**recA – Protein RecA, Acinetobacter baumannii**

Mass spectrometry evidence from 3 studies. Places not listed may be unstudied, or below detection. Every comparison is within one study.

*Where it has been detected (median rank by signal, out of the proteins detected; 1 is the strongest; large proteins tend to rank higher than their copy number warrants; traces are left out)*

* cultured cells — no. 270 of 1800 (3 studies, 160 to 330)

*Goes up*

* surA skp degP triple knockout vs wild type — whole-cell lysates of Acinetobacter baumannii AB5075 grown in LB — 2.9x (n=3)
* surA skp degP triple knockout vs wild type — membrane fractions of Acinetobacter baumannii AB5075 grown in LB — 2.7x (n=3)